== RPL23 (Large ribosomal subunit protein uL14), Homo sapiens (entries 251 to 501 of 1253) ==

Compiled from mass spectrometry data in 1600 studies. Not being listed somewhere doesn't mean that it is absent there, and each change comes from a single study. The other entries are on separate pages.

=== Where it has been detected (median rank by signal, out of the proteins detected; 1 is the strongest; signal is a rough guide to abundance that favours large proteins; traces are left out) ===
* MDA-MB-415 cells; #260 of 4000 (1 study)
* HGEK-16 gingival keratinocytes; #220 of 3100 (1 study)
* HBEC3-KT cells; #280 of 4600 (1 study)
* MDA-MB-468 cells; #300 of 5600 (5 studies, 250 to 610)
* WPMY-1 cells; #220 of 3100 (1 study)
* HEL92.1.7 cells; #310 of 5800 (1 study)
* MM6 cells; #320 of 5900 (1 study)
* AGS cells; #300 of 5300 (3 studies, 220 to 340)
* C-28/I2 cells; #250 of 3800 (1 study)
* A549 cells; #320 of 6200 (30 studies, middle half 180 to 540)
* LM2 cells; #350 of 7400 (1 study)
* SeAx cells; #240 of 3500 (1 study)
* prostate cancer cells; #280 of 4500 (4 studies, 190 to 780)
* PSN1 cells; #390 of 8900 (1 study)
* low-grade serous ovarian carcinoma cell lines; #310 of 5500 (1 study)
* osteosarcoma cells; #350 of 7100 (1 study)
* luminal progenitor cells; #320 of 5800 (1 study)
* UT-7 cells; #320 of 5900 (1 study)
* HPB-ALL cells; #240 of 3200 (1 study)
* NCH82 cells; #210 of 2600 (1 study)
* ovarian carcinoma; #280 of 4400 (1 study)
* C-33 A cells; #160 of 1400 (1 study)
* MDA-MB-231 cells; #270 of 4200 (39 studies, middle half 180 to 410)
* naive T cells; #310 of 5400 (1 study)
* GP2d cells; #340 of 6200 (1 study)
* Expi293F cells; #250 of 3400 (1 study)
* 22Rv1 cells; #300 of 5100 (9 studies, middle half 150 to 430)
* T cells; #260 of 3700 (7 studies, 94 to 650)
* CD4+ T cells; #310 of 5200 (4 studies, 200 to 840)
* CHLA-266 cells; #220 of 2700 (1 study)
* MCF7 cells; #280 of 4100 (38 studies, middle half 160 to 390)
* PLB-985 cells; #330 of 5900 (1 study)
* HFFF-TERT fibroblasts; #360 of 6900 (2 studies, 320 to 400)
* umbilical vein endothelial cells; #280 of 4100 (6 studies, 110 to 330)
* CCRF-CEM cells; #260 of 3600 (1 study)
* RMG-1 cells; #220 of 2500 (1 study)
* lymph node; #200 of 2000 (1 study)
* D283 Med cells; #420 of 9600 (1 study)
* HFFF-TERT fibroblasts (Homo sapiens with Vaccinia virus); #360 of 6900 (2 studies, 320 to 410)
* pancreatic ductal adenocarcinoma cells; #170 of 1400 (1 study)
* PC-3 cells; #330 of 5800 (10 studies, middle half 200 to 670)
* OECM-1 cells; #360 of 6700 (1 study)
* SK-N-BE(2) cells (Homo sapiens with Human alphaherpesvirus 3); #330 of 5600 (1 study)
* NCI-H1975 cells; #330 of 5500 (2 studies, 120 to 540)
* bone marrow plasma cells; #310 of 4900 (2 studies, 160 to 460)
* brain organoids (Homo sapiens with Oropouche virus); #320 of 5200 (1 study)
* cholangiocytes; #390 of 7500 (1 study)
* KG-1a cells; #350 of 6000 (1 study)
* Huh7 cells (Homo sapiens with Severe acute respiratory syndrome coronavirus 2); #340 of 5900 (2 studies, 330 to 360)
* NCI-H1568 cells; #380 of 7200 (1 study)
* HCC1937 cells; #290 of 4100 (1 study)
* NUGC cells; #220 of 2200 (1 study)
* PANC-1 cells; #280 of 3800 (10 studies, middle half 200 to 390)
* EOL-1 cells; #350 of 5900 (1 study)
* KG-1 cells; #360 of 6000 (1 study)
* bone marrow mesenchymal stem cells; #290 of 4000 (3 studies, 250 to 490)
* SCC61 cells; #270 of 3300 (1 study)
* P12-ICHIKAWA cells; #270 of 3300 (1 study)
* 2102Ep cells; #260 of 3200 (1 study)
* metastatic pancreatic ductal adenocarcinoma tumor; #390 of 7000 (1 study)
* amniotic fluid cells; #240 of 2700 (1 study)
* bone marrow; #290 of 3800 (2 studies, 220 to 360)
* chorionic villi; #180 of 1500 (1 study)
* fibroblasts (Homo sapiens with Human betaherpesvirus 5); #390 of 6900 (1 study)
* MUTZ-3 cells; #300 of 4200 (1 study)
* cartilage chondrocytes; #260 of 3100 (1 study)
* HGEK-16 gingival keratinocytes (Homo sapiens with Aggregatibacter aphrophilus); #270 of 3300 (1 study)
* neuroepithelial stem cells; #270 of 3200 (1 study)
* HFF-1 cells; #330 of 4700 (4 studies, 120 to 520)
* meibomian gland carcinoma cells; #290 of 3800 (1 study)
* Caco-2 cells; #320 of 4500 (7 studies, 120 to 1000)
* ovarian clear cell carcinoma cells; #380 of 6100 (1 study)
* blastocyst; #360 of 5800 (1 study)
* OE33 cells; #330 of 4600 (2 studies, 320 to 330)
* cultured cancer cells; #440 of 8300 (1 study)
* NT2-D1 cells; #340 of 4800 (1 study)
* jejunal mucosa; #390 of 6400 (1 study)
* colorectal cancer organoids; #380 of 6300 (2 studies, 330 to 440)
* lentoid bodies; #450 of 8700 (1 study)
* patient-derived glioblastoma cells; #310 of 4100 (1 study)
* dermal fibroblasts; #360 of 5300 (10 studies, middle half 290 to 380)
* THP-1 cells (Homo sapiens with Semliki Forest virus); #340 of 4900 (1 study)
* EA.hy926 cells; #430 of 7900 (2 studies, 230 to 640)
* Huh7 cells (Homo sapiens with Dengue virus); #210 of 1800 (1 study)
* peripheral blood leukemia cells; #370 of 5600 (3 studies, 260 to 390)
* HFF-1 cells (Homo sapiens with Monkeypox virus); #270 of 3000 (1 study)
* mesenchymal stem cells; #340 of 4800 (4 studies, 99 to 840)
* SK-N-SH cells (Homo sapiens with West Nile virus); #280 of 3200 (1 study)
* kidney tubular epithelial cells; #470 of 9200 (1 study)
* oral squamous cell carcinoma tissue; #200 of 1700 (1 study)
* astrocytes (Homo sapiens with Human immunodeficiency virus 1 with Severe acute respiratory syndrome coronavirus 2); #370 of 5600 (1 study)
* OCI-Ly1 cells; #440 of 7900 (1 study)
* AC16 cells (Homo sapiens with Severe acute respiratory syndrome coronavirus 2); #330 of 4400 (1 study)
* colon goblet cells; #410 of 6800 (1 study)
* iPSC-derived cardiac cells; #410 of 6800 (1 study)
* iPSC-derived midbrain progenitor cells; #410 of 6700 (1 study)
* Huh1 cells; #380 of 5900 (2 studies, 110 to 650)
* RS4;11 cells; #380 of 5800 (1 study)
* MM.1S cells; #380 of 5600 (8 studies, middle half 200 to 570)
* Caco-2 cells (Homo sapiens with Severe acute respiratory syndrome coronavirus 2); #360 of 5100 (4 studies, 220 to 670)
* induced neurons; #380 of 5900 (5 studies, 230 to 620)
* MOLT-4 cells; #380 of 5600 (2 studies, 280 to 470)
* SK-N-SH cells (Homo sapiens with Severe acute respiratory syndrome coronavirus 2); #340 of 4600 (1 study)
* ME-1 cells; #380 of 5800 (1 study)
* MO3.13 cells; #230 of 2000 (3 studies, 120 to 630)
* U-937 cells; #360 of 4900 (7 studies, 100 to 650)
* NT2 cells; #400 of 6100 (2 studies, 320 to 480)
* THP-1 cells; #340 of 4400 (19 studies, middle half 150 to 460)
* SKOV3-IP1 cells; #410 of 6300 (1 study)
* Ewing sarcoma xenograft tumors (Homo sapiens with Mus musculus); #380 of 5600 (1 study)
* liver sinusoidal endothelial cells; #420 of 6800 (1 study)
* SK-N-SH cells (Homo sapiens with Japanese encephalitis virus); #290 of 3200 (1 study)
* iPSC-derived neuronal cells; #450 of 7600 (1 study)
* 1BR3-hTERT cells; #450 of 7400 (1 study)
* WI-38 cells; #260 of 2500 (1 study)
* Kasumi-1 cells; #350 of 4500 (3 studies, 56 to 980)
* A549 cells (Homo sapiens with Influenza A virus); #440 of 7100 (4 studies, 390 to 590)
* Ishikawa cells; #380 of 5400 (2 studies, 190 to 580)
* ACHN cells; #310 of 3400 (1 study)
* OMM2.3 cells; #300 of 3300 (1 study)
* astrocytes (Homo sapiens with Severe acute respiratory syndrome coronavirus 2); #390 of 5600 (1 study)
* DKFZ-BT40 cells; #400 of 5600 (1 study)
* NB4 cells; #370 of 4900 (2 studies, 360 to 380)
* LNCaP cells; #370 of 5000 (8 studies, middle half 260 to 490)
* H4 neuroglioma cells; #310 of 3500 (1 study)
* osteoblasts; #450 of 7100 (1 study)
* liver metastasis; #450 of 7000 (1 study)
* air-liquid interface bronchial epithelial cultures (Homo sapiens with Rhinovirus C); #230 of 1900 (1 study)
* skin fibroblasts; #330 of 3900 (10 studies, middle half 270 to 770)
* A549 cells (Homo sapiens with Influenza B virus); #390 of 5300 (1 study)
* lung tumor; #370 of 4700 (5 studies, 340 to 2400)
* iPSC-derived macrophages; #360 of 4500 (4 studies, 250 to 700)
* amnion; #250 of 2100 (1 study)
* AsPC-1 cells; #340 of 4000 (3 studies, 250 to 790)
* THP-1 macrophages; #340 of 4000 (10 studies, middle half 250 to 480)
* colorectal adenoma; #390 of 5200 (2 studies, 300 to 480)
* H1688 cells; #250 of 2200 (1 study)
* PEER cells; #320 of 3400 (1 study)
* NCI-H929 cells; #510 of 8500 (1 study)
* SEM cells; #500 of 8100 (1 study)
* HaCaT cells; #270 of 2300 (10 studies, middle half 230 to 390)
* olfactory mucosa; #320 of 3300 (1 study)
* brainstem organoids; #300 of 3000 (1 study)
* PL-21 cells; #420 of 5700 (1 study)
* epithelial cells; #300 of 2900 (1 study)
* iPSC-derived podocytes; #330 of 3400 (1 study)
* DLD-1 cells; #350 of 3800 (9 studies, middle half 260 to 400)
* U251 cells; #420 of 5400 (3 studies, 260 to 430)
* peripheral blood AML blasts; #420 of 5500 (1 study)
* NBL-S cells; #360 of 3900 (1 study)
* iPSC-derived astrocytes (Homo sapiens with JC polyomavirus); #500 of 7600 (1 study)
* ML-2 cells; #440 of 5800 (1 study)
* SU.86.86 cells; #510 of 7900 (1 study)
* RPMI-8226 cells; #400 of 4900 (3 studies, 280 to 560)
* CD3+ T cells; #320 of 3100 (1 study)
* HFF-1 cells (Homo sapiens with Human betaherpesvirus 5); #410 of 5100 (1 study)
* Caki-1 cells; #270 of 2200 (3 studies, 120 to 330)
* ECRF24 cells; #330 of 3300 (1 study)
* U2OS cells; #400 of 4800 (20 studies, middle half 250 to 660)
* HFE cells; #240 of 1700 (1 study)
* transplanted colon organoids; #400 of 4700 (1 study)
* A673 cells; #450 of 5900 (2 studies, 160 to 740)
* KM12L4a cells; #440 of 5600 (1 study)
* mammary xenograft tumor (Homo sapiens with Mus musculus); #530 of 8100 (1 study)
* organotypic epidermis; #480 of 6700 (1 study)
* occipital cortex; #360 of 3800 (1 study)
* LGG275 astrocytoma cells; #430 of 5300 (1 study)
* Mono-Mac-6 cells; #460 of 6000 (1 study)
* pancreatic islets; #400 of 4700 (3 studies, 370 to 590)
* MCF7 and T47D cells; #510 of 7400 (1 study)
* NCI-H660 cells; #580 of 9500 (1 study)
* jejunal enterocytes; #470 of 6200 (1 study)
* thyroid gland; #380 of 4000 (3 studies, 190 to 560)
* iPSC-derived neural stem cells; #230 of 1500 (1 study)
* bone marrow reticulocytes; #250 of 1700 (1 study)
* double-positive cells; #450 of 5800 (1 study)
* anterior lens capsule; #440 of 5500 (1 study)
* trophectoderm stem cells; #330 of 3000 (1 study)
* OKF6/TERT1 cells; #390 of 4100 (1 study)
* coronary artery smooth muscle cells; #360 of 3600 (2 studies, 350 to 380)
* cardiac microtissue; #350 of 3300 (1 study)
* SNU-C5 cells (Homo sapiens with Escherichia coli); #580 of 9100 (1 study)
* T24 cells; #400 of 4400 (4 studies, 340 to 1400)
* SK-N-SH cells; #350 of 3300 (1 study)
* CD34+ bone marrow cells; #390 of 4100 (1 study)
* memory T cells; #460 of 5500 (1 study)
* U-87 MG cells; #440 of 5200 (4 studies, 130 to 1400)
* HFFF2 cells (Homo sapiens with Human betaherpesvirus 5); #510 of 6800 (1 study)
* differentiated SH-SY5Y cells; #220 of 1300 (1 study)
* THP-1 cells (Homo sapiens with Mycobacterium marinum); #340 of 3100 (1 study)
* SiHa cells; #240 of 1400 (1 study)
* breast tumor; #350 of 3200 (9 studies, middle half 270 to 370)
* pancreatic stellate cells; #320 of 2600 (2 studies)
* cancer-associated fibroblasts; #510 of 6700 (2 studies, 450 to 570)
* TEX cells; #510 of 6800 (1 study)
* pancreatic tumor; #570 of 8200 (2 studies, 370 to 770)
* RH36 cells; #410 of 4300 (1 study)
* Caki-2 cells; #290 of 2100 (2 studies, 230 to 340)
* LOUCY cells; #380 of 3600 (1 study)
* BT-474 cells; #480 of 5800 (4 studies, 350 to 780)
* CD4+CCR6+ T cells; #450 of 5000 (1 study)
* skin tumor; #510 of 6500 (1 study)
* foreskin fibroblasts; #350 of 3000 (3 studies, 280 to 1500)
* HCC827 cells; #430 of 4500 (2 studies, 360 to 500)
* enteroids; #500 of 6300 (1 study)
* BxPC-3 cells; #370 of 3300 (3 studies, 370 to 500)
* hepatic stellate cells; #510 of 6400 (1 study)
* cardiac fibroblasts; #360 of 3200 (2 studies, 310 to 410)
* NB1 cells; #580 of 8300 (2 studies, 390 to 770)
* JeKo-1 cells; #470 of 5500 (1 study)
* proximal tubular epithelial cells; #510 of 6400 (1 study)
* high-grade glioma; #380 of 3500 (2 studies, 310 to 440)
* UMRC-2 cells; #310 of 2400 (1 study)
* SNU-C5 cells; #570 of 8000 (1 study)
* HSB-2 cells; #370 of 3300 (1 study)
* CD8+ T cells; #310 of 2400 (4 studies, 240 to 770)
* neural progenitor cells; #400 of 4000 (6 studies, 150 to 1000)
* HLE-B3 cells; #440 of 4600 (1 study)
* tumor; #510 of 6200 (1 study)
* anus; #330 of 2600 (1 study)
* diffuse intrinsic pontine glioma cells; #330 of 2600 (1 study)
* bronchial epithelial cells; #390 of 3700 (3 studies, 130 to 900)
* HSMM-C3 cells; #420 of 4100 (1 study)
* N/TERT-1 keratinocytes; #540 of 6900 (1 study)
* A549 cells (Homo sapiens with Simian adenovirus Y25 with Severe acute respiratory syndrome coronavirus 2); #520 of 6400 (1 study)
* medulloblastoma; #570 of 7700 (2 studies, 290 to 860)
* pericytes; #530 of 6500 (1 study)
* bone marrow stromal stem cells; #400 of 3700 (1 study)
* HFFF-TERT fibroblasts (Homo sapiens with human cytomegalovirus); #500 of 5800 (1 study)
* macrophages; #410 of 3900 (1 study)
* skin dermal-epidermal junction; #200 of 920 (1 study)
* esophageal epithelium; #330 of 2500 (1 study)
* WM-266-4 cells; #330 of 2500 (1 study)
* SNU-475 cells; #210 of 1000 (1 study)
* HEK293T cells (Homo sapiens with Human immunodeficiency virus 1); #190 of 800 (1 study)
* neurons; #500 of 5800 (1 study)
* HepaRG cells; #310 of 2200 (3 studies, 280 to 330)
* LN-229 cells; #360 of 2900 (1 study)
* hESC-derived organoids; #570 of 7200 (1 study)
* CD34+ hematopoietic stem/progenitor cells; #560 of 7000 (1 study)
* ARPE-19 cells; #540 of 6600 (2 studies, 250 to 840)
* HEK293T cells (Homo sapiens with Human immunodeficiency virus 2); #190 of 820 (1 study)
* dental pulp stem cells; #440 of 4400 (1 study)
* vertebra; #510 of 5700 (1 study)
* testicular peritubular cells; #340 of 2600 (2 studies, 310 to 380)
* iPSC-derived cardiomyocytes; #460 of 4600 (8 studies, middle half 280 to 650)
* endometrial organoids; #220 of 1100 (1 study)
* T47D cells; #440 of 4300 (8 studies, middle half 270 to 830)
* dermal microvascular endothelial cells; #560 of 6700 (2 studies, 400 to 720)
* Ewing sarcoma cells; #580 of 7300 (1 study)
* skeletal muscle myotubes; #400 of 3400 (2 studies, 56 to 740)